Title: Tc00.1047053510635.40 Uncharacterized protein in Trypanosoma cruzi

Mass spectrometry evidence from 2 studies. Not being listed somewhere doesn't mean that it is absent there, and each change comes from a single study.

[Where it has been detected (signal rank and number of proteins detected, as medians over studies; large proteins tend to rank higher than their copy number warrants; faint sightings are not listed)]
  amastigotes; no. 700 of 4700 (1 study)
  cultured cells; no. 720 of 1900 (1 study)
  trypomastigotes; no. 1600 of 3400 (1 study)
  epimastigotes; no. 5100 of 7500 (1 study)

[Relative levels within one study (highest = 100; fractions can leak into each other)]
  amastigotes 100, trypomastigotes 37, epimastigotes 6

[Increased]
  amastigote vs epimastigote stage — Trypanosoma cruzi CL Brener parasites — 15× (n=8)